# Gallus gallus CERS5 (Uncharacterized protein) [A0A1D5NZ43]

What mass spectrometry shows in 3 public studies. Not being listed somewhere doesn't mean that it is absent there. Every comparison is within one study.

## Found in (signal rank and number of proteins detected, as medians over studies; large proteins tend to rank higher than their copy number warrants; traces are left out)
- chondrogenic micromass culture [no. 2100 of 5900 (1 study)]
- liver [no. 2500 of 5300 (1 study)]

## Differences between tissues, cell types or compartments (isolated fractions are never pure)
- Gallus gallus embryo cells | migrasomes (collagen) vs cell body | 4.7x higher (n=3)